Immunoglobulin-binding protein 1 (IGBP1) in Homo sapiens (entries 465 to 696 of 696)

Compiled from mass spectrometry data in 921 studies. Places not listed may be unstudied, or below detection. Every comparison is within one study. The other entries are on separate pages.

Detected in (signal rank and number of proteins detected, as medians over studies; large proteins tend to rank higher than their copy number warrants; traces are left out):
SKOV3-IP1 cells: rank 3000 of 6300 (1 study)
Caki-2 cells: rank 2200 of 3300 (1 study)
embryoid bodies: rank 3200 of 7200 (1 study)
cultured cancer cells: rank 3500 of 8300 (1 study)
pancreatic tumor: rank 3500 of 8200 (2 studies, 2400 to 4500)
low-density neutrophils: rank 2100 of 3100 (1 study)
blood: rank 2200 of 3400 (1 study)
OV81.2 cells: rank 3200 of 7200 (1 study)
A1847 cells: rank 2500 of 4400 (1 study)
rectal cancer: rank 2400 of 4000 (1 study)
MCF7 cells: rank 3100 of 6500 (16 studies, middle half 2400 to 3700)
Ewing sarcoma xenograft tumors (Homo sapiens with Mus musculus): rank 2900 of 5600 (1 study)
HGEK-16 gingival keratinocytes (Homo sapiens with Aggregatibacter actinomycetemcomitans): rank 2200 of 3300 (1 study)
hepatocyte-like cells: rank 2200 of 3300 (1 study)
HFFF-TERT fibroblasts (Homo sapiens with Human betaherpesvirus 5): rank 3200 of 7000 (2 studies, 2600 to 3900)
C-28/I2 cells: rank 2400 of 3800 (1 study)
tumor: rank 3000 of 6200 (1 study)
H226 cells: rank 2200 of 3100 (1 study)
liver metastasis: rank 3200 of 7000 (1 study)
left ventricle: rank 2900 of 5600 (4 studies, 2500 to 3400)
KG-1a cells: rank 3000 of 6000 (1 study)
ileum: rank 2300 of 3500 (1 study)
SH-SY5Y cells: rank 3400 of 7500 (11 studies, middle half 2700 to 3900)
left atrium: rank 2800 of 5300 (1 study)
BT-549 cells: rank 3000 of 5900 (4 studies, 2300 to 3700)
SUM159PT cells: rank 2900 of 5600 (5 studies, 2200 to 3400)
AML blasts: rank 3000 of 5800 (2 studies, 2500 to 3500)
bone marrow mesenchymal stromal cells: rank 3000 of 5800 (1 study)
LM2 cells: rank 3400 of 7400 (1 study)
iPSC-derived myoblasts: rank 3000 of 5700 (1 study)
nasal epithelium ALI culture (Homo sapiens with Severe acute respiratory syndrome coronavirus 2): rank 2600 of 4300 (1 study)
ovarian tumor: rank 3400 of 7300 (3 studies, 3200 to 3500)
myotubes: rank 2700 of 4800 (1 study)
nasal epithelium ALI culture: rank 2600 of 4300 (1 study)
MDA-MB-415 cells: rank 2500 of 4000 (1 study)
stratum corneum: rank 2400 of 3500 (1 study)
meibomian gland carcinoma cells: rank 2400 of 3800 (1 study)
N/TERT keratinocytes: rank 2700 of 4700 (1 study)
kidney tubular epithelial cells: rank 3800 of 9200 (1 study)
telencephalic organoids: rank 3100 of 5900 (1 study)
MEL202 R625G-DEG cells: rank 3600 of 7900 (1 study)
interventricular septum: rank 3000 of 5400 (1 study)
Huh7 cells (Homo sapiens with Severe acute respiratory syndrome coronavirus 2): rank 3100 of 5900 (2 studies, 1800 to 4400)
PNT1A cells: rank 2900 of 5300 (1 study)
colon: rank 2800 of 4800 (3 studies, 2500 to 3100)
SK-N-BE(2) cells (Homo sapiens with Human alphaherpesvirus 3): rank 3000 of 5600 (1 study)
SaOS-2 cells: rank 3000 of 5400 (2 studies, 2000 to 3900)
kidney: rank 2700 of 4500 (1 study)
ME-1 cells: rank 3100 of 5800 (1 study)
midbrain organoids: rank 2700 of 4400 (2 studies, 1600 to 3900)
metastatic pancreatic ductal adenocarcinoma tumor: rank 3400 of 7000 (1 study)
EA.hy926 cells: rank 3700 of 7900 (2 studies, 3400 to 3900)
KM12 cells: rank 3100 of 5500 (2 studies, 2700 to 3500)
MCF10A cells: rank 3500 of 7200 (5 studies, 2300 to 3600)
peripheral blood AML blasts: rank 3100 of 5500 (1 study)
parietal cortex: rank 2500 of 3700 (1 study)
skeletal muscle: rank 2800 of 4400 (2 studies, 2700 to 2900)
KYSE-270 cells: rank 3800 of 8300 (1 study)
OCI-AML3 cells: rank 3000 of 5200 (2 studies, 3000 to 3100)
skin tumor: rank 3400 of 6500 (1 study)
liver: rank 3600 of 7000 (3 studies, 3100 to 4100)
Huh7 xenograft tumor (Homo sapiens with Mus musculus): rank 2800 of 4400 (1 study)
iPSC-derived cardiomyocytes: rank 3400 of 6200 (5 studies, 1600 to 4000)
iPSC-derived microglia: rank 3400 of 6500 (3 studies, 1200 to 3800)
temporal lobe: rank 2600 of 3800 (1 study)
gastric cancer cell lines: rank 3700 of 7500 (1 study)
enteroids: rank 3400 of 6300 (1 study)
T47D cells: rank 3200 of 5600 (5 studies, 1500 to 4300)
CD4+ CAR-T cells: rank 3100 of 5100 (1 study)
dentate gyrus: rank 3000 of 4900 (1 study)
BT-20 cells: rank 3900 of 8100 (1 study)
SK-N-SH cells (Homo sapiens with Severe acute respiratory syndrome coronavirus 2): rank 3000 of 4600 (1 study)
Huh7 cells (Homo sapiens with SARS coronavirus): rank 3500 of 6500 (1 study)
kidney tubulointerstitium: rank 3600 of 6800 (1 study)
peripheral blood leukemia cells: rank 3300 of 5600 (3 studies, 3100 to 3700)
patient-derived glioblastoma cells: rank 2800 of 4100 (1 study)
MDA-MB-231-LM2 cells: rank 3300 of 5600 (1 study)
limbal epithelial stem cells: rank 2800 of 4100 (1 study)
Ewing sarcoma cells: rank 3700 of 7300 (1 study)
intestinal epithelial cell monolayers: rank 3200 of 5500 (1 study)
brain organoids (Homo sapiens with Oropouche virus): rank 3200 of 5200 (1 study)
bladder cancer cell lines: rank 3100 of 4900 (1 study)
iPSC-derived midbrain progenitor cells: rank 3600 of 6700 (1 study)
HFF-1 cells (Homo sapiens with Human betaherpesvirus 5): rank 3200 of 5100 (1 study)
TT cells: rank 4000 of 8100 (1 study)
valve interstitial cells: rank 3900 of 7600 (1 study)
HEL92.1.7 cells: rank 3400 of 5800 (1 study)
hESC-derived organoids: rank 3800 of 7200 (1 study)
myocardium: rank 3500 of 6000 (1 study)
293T cells: rank 4000 of 7600 (1 study)
BE(2)-C cells: rank 3900 of 7400 (1 study)
skin: rank 3300 of 5200 (3 studies, 2900 to 3400)
bronchoalveolar lavage fluid: rank 3100 of 4600 (1 study)
iPSC-derived retinal pigment epithelium: rank 4000 of 7600 (1 study)
MAST109 cells: rank 4300 of 8700 (1 study)
Ishikawa cells: rank 3800 of 6800 (1 study)
SK-N-BE(2) cells: rank 3800 of 6600 (2 studies, 3300 to 4300)
Capan-2 cells: rank 3300 of 4900 (1 study)
293T cells (Homo sapiens with Severe acute respiratory syndrome coronavirus 2): rank 4100 of 7600 (1 study)
bile duct: rank 3200 of 4600 (1 study)
iPSC-derived cardiac cells: rank 3900 of 6800 (1 study)
cardiac organoids: rank 3800 of 6600 (1 study)
OVCAR-8 cells: rank 3800 of 6300 (2 studies, 3300 to 4300)
differentiated neural progenitor cells: rank 3700 of 5900 (1 study)
KCNR cells: rank 4400 of 8700 (1 study)
craniopharyngioma: rank 3600 of 5300 (1 study)
cervical squamous cell carcinoma cells: rank 3900 of 6300 (1 study)
Mast97 cells: rank 4600 of 8700 (1 study)
synovial membrane: rank 4100 of 7000 (1 study)
kidney cortex: rank 3900 of 6200 (1 study)
HEL cells: rank 3700 of 5500 (1 study)
trophectoderm-like cells: rank 4700 of 8600 (1 study)
liver sinusoidal endothelial cells: rank 4200 of 6800 (1 study)
NCI-H1568 cells: rank 4300 of 7200 (1 study)
KM12L4a cells: rank 3900 of 5600 (1 study)
ovarian clear cell carcinoma cells: rank 4100 of 6100 (1 study)
D283 Med cells: rank 5100 of 9600 (1 study)
retinal pigment epithelium: rank 4500 of 7100 (1 study)
SU.86.86 cells: rank 4800 of 7900 (1 study)
placenta barrier model: rank 4800 of 7000 (1 study)
OV231 cells: rank 4900 of 7200 (1 study)
mammary xenograft tumor (Homo sapiens with Mus musculus): rank 5700 of 8100 (1 study)

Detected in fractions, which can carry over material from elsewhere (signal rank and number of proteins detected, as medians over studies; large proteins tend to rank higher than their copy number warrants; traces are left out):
endothelial cell-pericyte junctions, cell-cell junctions: rank 170 of 630 (1 study)
naive pluripotent stem cells, chromatin: rank 660 of 5600 (1 study)
HEK293F cells, microsomes: rank 720 of 3500 (1 study)
MDA-MB-231 cells, membranes: rank 880 of 4300 (1 study)
fibroblasts, cytosol: rank 1100 of 6100 (1 study)
fibroblasts, cytosol (Homo sapiens with Murine respirovirus): rank 1100 of 5900 (1 study)
MDA-MB-231 cells, cytosol: rank 980 of 4200 (1 study)
foreskin fibroblasts, cytoplasm: rank 1800 of 5900 (1 study)

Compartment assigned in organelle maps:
cytosol: U2OS cells, Flp-In 293 cells, SGBS adipocytes, SGBS preadipocytes, HaCaT cells, CFBE41o- cells, A549 cells

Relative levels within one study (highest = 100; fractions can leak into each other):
haematopoietic and lymphoid cancer cell lines 100, urinary tract cancer cells 67, skin cancer cell lines 66, bone cancer cell lines 64, down to biliary tract cancer cell lines 24
HCC1187 cells 100, HCC1954 cells 91, BT-549 cells 80, HCC70 cells 76, down to HCC1569 cells 52
HCC1143 cells 100, SUM149PT cells 97, HCC38 cells 67, MCF7 cells 60, down to T47D cells 25
MDA-MB-468 cells 100, MDA-MB-231 cells 82, HCC1937 cells 73, BT-549 cells 71, down to HCC2157 cells 28
U-937 cells 100, NB4 cells 79, PL-21 cells 73, SIG-M5 cells 69, down to THP-1 cells 30
COR-L24 cells 100, KYSE-270 cells 56, TT cells 50, SU.86.86 cells 26
SNU-387 cells 100, PLC/PRF/5 cells 73, HuH-1 cells 72, HLE cells 71, down to HepG2 cells 34
MIA PaCa-2 cells 100, PANC-1 cells 98, AsPC-1 cells 85, Panc 10.05 cells 64, down to SW1990 cells 41
HEK293 cells 100, A549 cells 77, GAMG cells 67, U2OS cells 52, down to RKO cells 11
SNU-387 cells 100, PH5CH-LTm cells 77, PH5CM-LTb1 cells 75, PLC/PRF/5 cells 73, down to HepG2 cells 34
JHOC-5 cells 100, CaOV3 cells 82, OVSAHO cells 76, ES-2 cells 76, down to A2780 cells 40
fractions of neural stem cells: cytosol 100, whole 92, nucleus 43

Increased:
BT-549 triple-negative breast cancer cells vs non-tumorigenic MCF-10A cells — human BT-549 breast cancer cells vs human MCF-10A breast epithelial cells — 1.9x (n=9)
SARS-CoV-2 infection (24 h) vs mock — human Calu-3 cells — 1.7x (n=3)
cortical organoids (IDMA medium) vs undifferentiated iPSCs — 10-week cortical organoids differentiated from human induced pluripotent stem cells vs human induced pluripotent stem cells (UCLiOO017-A-1 line) — 1.7x (n=3)
AAV5 triple transfection (72 h) vs mock transfection — human FreeStyle 293-F (HEK293) suspension cells — 1.9x (n=3)
elesclomol with CuCl2 vs vehicle (DMSO) — human HT-1080 fibrosarcoma cells — 1.3x (n=3)
day 7 vs day 0 of differentiation — human imBMEP-A immortalized bone marrow erythroid progenitor cells — 1.6x (n=8)
day 40 neurons vs undifferentiated iPSCs — human iPSC-derived NGN2-induced glial-free excitatory neurons (igNeurons) differentiated from iPSCs — 1.7x (n=3)
day 4 of differentiation vs day 0 iPSCs — human Ff-I01 iPSCs differentiated into hepatocyte-like cells in 2D culture — 1.4x (n=2)
apical-out suspension culture vs Matrigel culture, both in differentiation medium for 6 days — human jejunal enteroids derived from adult stem cells — 1.5x (n=4)
ATP6V1E1 knockdown vs non-targeting control — lysosomes isolated by Lyso-IP from human K562 CRISPRi cells (total lysosomal extract) — 1.4x (n=3)
hepatocellular carcinoma tumor vs adjacent non-tumor tissue — liver tissue from patients with hepatocellular carcinoma — 1.8x (n=124)
10 nM R1881 vs ethanol vehicle — human LNCaP cells grown in charcoal-stripped serum medium — 2.8x (n=3)
MDA-MB-231 triple-negative breast cancer cells vs non-tumorigenic MCF-10A cells — human MDA-MB-231 breast cancer cells vs human MCF-10A breast epithelial cells — 3.3x (n=9)
CAF-induced MDSC vs immature dendritic cells — monocyte-derived myeloid cells from healthy human blood donors — 1.5x (n=3)
10 µM TBBPS vs DMSO (8 days) — in vitro differentiated human SGBS adipocytes — 1.6x (n=4)

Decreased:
22Rv1 prostate cancer cells vs benign RWPE-1 cells, both in MEM — human 22Rv1 prostate cancer cells vs human RWPE-1 benign prostate epithelial cells — 2.5x (n=3)
adipogenic differentiation (14 days) vs undifferentiated — human bone marrow-derived mesenchymal stromal cells expanded in culture — 7.5x (n=5)
interferon gamma (600 ng/ml, 48 h) vs DMSO vehicle control — colorectal cancer patient-derived organoid cells expanded in culture — 1.7x (n=3)
neoplastic parenchyma vs histologically healthy acinar parenchyma — microdissected parenchymal regions of pancreas from pancreatic ductal adenocarcinoma patients — 2x (n=9)
NDUFA8 knockout vs wild type — human HEK293T cells — 1.8x (n=3)
narciclasine (24 h) vs DMSO — human HMC3 microglial cells — 1.8x (n=3)
Torin2 (24 h) vs DMSO — human HMC3 microglial cells — 1.8x (n=3)
50 µM mitragynine (24 h) vs DMSO vehicle — human HT-29 colorectal adenocarcinoma cells — quantified only in vehicle control (n=5)
induced hepatocytes vs iPSCs, both control — induced hepatocytes differentiated from human iPSCs in culture vs human induced pluripotent stem cells — 1.7x (n=5)
day 4 vs day 0 of neuronal differentiation — H9 human embryonic stem cells differentiating into induced neurons by NGN2 induction — 1.4x (n=2)
day 6 vs day 0 of neuronal differentiation — H9 human embryonic stem cells differentiating into induced neurons by NGN2 induction — 1.4x (n=2)
day 10 vs day 0 of neuronal differentiation — H9 human embryonic stem cells differentiating into induced neurons by NGN2 induction — 1.4x (n=2)
iPSC 201B7 vs parental dermal fibroblasts — human induced pluripotent stem cells 201B7 vs human dermal fibroblasts HDF1388 in culture — 1.7x (n=3)
day 60 vs day 5 of maturation, cTnC D65A mutant — human iPSC-derived cardiomyocytes — 41x (n=3)
day 3 of neuronal differentiation vs undifferentiated iPSCs — human KOLF2.1J iPSCs differentiated into neurons in culture — 1.7x (n=5)
day 7 of neuronal differentiation vs undifferentiated iPSCs — human KOLF2.1J iPSCs differentiated into neurons in culture — 1.6x (n=5)
day 17 of differentiation vs day 0 iPSCs — human Ff-I01 iPSCs differentiated into hepatocyte-like cells in 2D culture — 3x (n=2)
MALAT1 knockdown vs negative control — human LM3 hepatocellular carcinoma cells — 1.7x (n=3)
palbociclib (7 days) vs DMSO — serum-free culture medium of human MDA-MB-231 breast cancer cells — 1.3x (n=3)
IGF1 supplementation vs none, day 3 of differentiation — primary human myotubes differentiated in culture from skeletal muscle myoblasts in serum-free medium — 1.5x (n=4)
acinar cell carcinoma vs normal — formalin-fixed paraffin-embedded pancreas tissue from people — 2x (n=9)
pancreatoblastoma vs normal — formalin-fixed paraffin-embedded pancreas tissue from people — 2.2x (n=9)
pancreatic ductal adenocarcinoma vs normal — formalin-fixed paraffin-embedded pancreas tissue from people — 1.5x (n=9)
cisplatin-induced drug-resistant cells vs parental — single human PC3 prostate cancer cells — 1.8x (n=72)
day 8 vs day 0 of neuronal induction, 3D culture — human ReNcell neural stem cells differentiated into neurons — 1.3x (n=2)
day 18 vs day 0 of neuronal induction, 3D culture — human ReNcell neural stem cells differentiated into neurons — 1.6x (n=2)
reconditioning with whole blood vs decellularized — tissue-engineered human veins — 1.5x (n=15)

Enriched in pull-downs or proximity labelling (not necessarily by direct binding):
FLAG-RSK3 pull-down vs empty FLAG vector pull-down — anti-FLAG pull-downs from human 293GP cells — quantified only in FLAG-RSK3 (n=3)
3xFLAG-AMBRA1 pull-down vs 3xFLAG alone, both with pevonedistat — anti-FLAG pull-downs from human BT-16 atypical teratoid rhabdoid tumor cells — 2.4x (n=5)
RHBDL4 Dap trap vs catalytically dead Ala RHBDL4 — RHBDL4 substrate-trap pull-downs from human cells — quantified only in Dap trap (n=3)
TurboID-KCNK3 pull-down vs YFP or empty-vector control — streptavidin pull-downs of biotinylated proteins from human cells expressing TurboID constructs — 11x (n=4)
TurboID-PARP7 pull-down vs parental cells without TurboID — streptavidin pull-downs of biotinylated proteins from human HAP1 cells — quantified only in TurboID-PARP7 (n=3)
SH-SZT2 pull-down (starved) vs SH-GFP pull-down — anti-Strep pull-downs from human HEK293 Flp-In T-REx cells inducibly expressing SH-tagged bait — quantified only in SZT2 starved (n=6)
FLAG-POLR3B wild type pull-down vs empty FLAG vector, both with riluzole — anti-FLAG pull-downs from human HEK293 cells transfected with FLAG-tagged constructs — quantified only in WT riluzole (n=3)
FLAG-POLR3B R103H pull-down vs empty FLAG vector, both with riluzole — anti-FLAG pull-downs from human HEK293 cells transfected with FLAG-tagged constructs — quantified only in R103H riluzole (n=3)
TurboID-CFTR WT pull-down vs non-transfected cells — streptavidin pull-downs of biotinylated proteins from human HEK293 cells — quantified only in TurboID-CFTR WT (n=4)
GFP-NRBP1 pull-down vs wild-type cells (no GFP), untreated — anti-GFP pull-downs from human HEK293 cells — 2.5x (n=5, technical repeats)
GFP-NRBP1 pull-down vs wild-type cells (no GFP), both treated with 0.5 M sorbitol for 30 min — anti-GFP pull-downs from human HEK293 cells — 2.1x (n=5, technical repeats)
HA-miniTurboID-DPP9 pull-down vs DPP9 knockout cells without bait — streptavidin pull-downs of biotinylated proteins from human HEK293 DPP9 knockout Flp-In T-REx cells — quantified only in mTB-DPP9 bait (n=3)
anti-CCT3 IP vs mock IgG IP, cytoplasmic fraction — pull-downs from the cytoplasmic fraction of DSP-crosslinked human HEK293-F cells — quantified only in cytoplasm CCT3 (n=4)
anti-CCT3 IP vs mock IgG IP, nuclear fraction — pull-downs from the nuclear fraction of DSP-crosslinked human HEK293-F cells — quantified only in nucleus CCT3 (n=4)
Halo-SAP25 1-200 pull-down vs Halo alone — Halo-tag affinity purifications from transiently transfected human 293T cells — quantified only in SAP25 1-200 (n=2)
GFP-TRIB3 pull-down vs GFP alone — anti-GFP pull-downs from human HEK293T cells transiently expressing GFP-fusion proteins — 24x (n=3)
GFP-TRIB3 N-terminal deletion pull-down vs GFP alone — anti-GFP pull-downs from human HEK293T cells transiently expressing GFP-fusion proteins — 25x (n=3)
GFP-TRIB3 C-terminal deletion pull-down vs GFP alone — anti-GFP pull-downs from human HEK293T cells transiently expressing GFP-fusion proteins — 27x (n=3)
PSMA4-BirA* pull-down vs BirA* alone — streptavidin pull-downs from human HEK293T (Flp-In T-REx 293) cells with tetracycline-induced expression of the biotin ligase BirA*, grown with biotin — 4x (n=4)
PSMC2-BirA* pull-down vs BirA* alone — streptavidin pull-downs from human HEK293T (Flp-In T-REx 293) cells with tetracycline-induced expression of the biotin ligase BirA*, grown with biotin — 5.9x (n=4)
APEX2-HspB2 with equimolar HspB3 vs APEX2-NLS control — streptavidin pull-downs of biotinylated proteins from human HEK293T cells — 3.1x (n=2)
TurboID::SQSTM1 pull-down vs TurboID alone — streptavidin pull-downs of biotinylated proteins from human HEK-293T cells transduced with lentiviral constructs — 4.7x (n=4)
HA-FBXO31(ΔF-box, D334N) pull-down vs no-bait control, untreated cells — anti-HA pull-downs from FBXO31-knockout human HEK293T cells expressing HA-FBXO31(ΔF-box, D334N) vs FBXO31-knockout human HEK293T cells without HA-tagged bait, anti-HA pull-downs — 2.6x (n=3)
ATG7(2) pull-down vs empty vector pull-down — anti-FLAG pull-downs from human Huh7 cells — 2.6x (n=3)
ATG7(2) pull-down vs uninduced control pull-down — anti-FLAG pull-downs from human Huh7 cells — 2.1x (n=3)
Kv1.3-TurboID fusion pull-down vs non-TurboID control pull-down — streptavidin pull-downs of biotinylated proteins from human Jurkat T cells — quantified only in Kv1.3-TurboID (n=3)
UltraID-MALT1 wild type vs UltraID-P2A-MALT1 control — streptavidin pull-downs of biotin-labelled proteins from MALT1-knockout Jurkat cells reconstituted with UltraID constructs — quantified only in UltraID-MALT1 wt (n=3)
HSP27 immunoprecipitation vs beads-only control — anti-HSP27 immunoprecipitations from human LNCaP prostate cancer cells — quantified only in HSP27 IP (n=3)
BirA-KINDLIN3 vs wild type, both with biotin — streptavidin pull-downs from human NB4 promyelocytic leukemia cells differentiated with ATRA for 7 days — quantified only in BirA-KINDLIN3 + biotin (n=3)
BirA-KINDLIN3 vs wild type, both without added biotin — streptavidin pull-downs from human NB4 promyelocytic leukemia cells differentiated with ATRA for 7 days — quantified only in BirA-KINDLIN3 no biotin (n=3)

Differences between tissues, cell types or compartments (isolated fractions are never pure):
nucleus vs cytosol, resting cells — Homo sapiens CD4+ T cells — 5.3x lower (n=3)
membrane/organelle fraction vs cytosol, resting cells — Homo sapiens CD4+ T cells — 3.6x lower (n=3)
nucleus vs cytoplasm in mock-infected cells — Homo sapiens cultured cells — 6x lower (n=4)
foreskin fibroblasts vs H9 embryonic stem cells — Homo sapiens — 1.3x higher (n=3)
nuclear vs cytoplasmic fraction, mock-infected — Homo sapiens foreskin fibroblasts — 2.8x lower (n=3)
nuclear fraction vs cytoplasmic fraction — Homo sapiens HEK293F cells — 1.7x lower (n=4)
HepG2 cells vs PH5CH hepatocytes — Homo sapiens — 1.9x lower (n=3)
HT-29 cells vs iPSCs — Homo sapiens — 1.6x higher (n=3)
HUVECs vs iPSCs — Homo sapiens — 2.8x higher (n=3)
KURAMOCHI vs OVSAHO cells — Homo sapiens — 1.6x lower (n=6)
KURAMOCHI vs CAOV3 cells — Homo sapiens — 1.8x lower (n=6)
nucleus vs whole cell input — human neural stem cells — 1.9x lower (n=4)
nucleus vs cytosol — human neural stem cells — 2.1x lower (n=4)
hSYN1::dTomato+ neurons vs SOX2::EGFP+ progenitors at day 60 — Homo sapiens — 1.3x higher (n=3)
hSYN1::dTomato+ neurons vs SOX2::EGFP+ progenitors at day 90 — Homo sapiens — 1.4x higher (n=3)

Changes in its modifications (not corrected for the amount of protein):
K276 acetylation (P78318): HDAC3 knockout with catalytically inactive HDAC3 vs wild type — human HAP1 cells — 1.4x lower (n=3)
Y277 tyrosine phosphorylation (P78318): CSK inhibitor (120 min) vs DMSO — human DOHH2 B-cell lymphoma cells — 3x lower (n=3)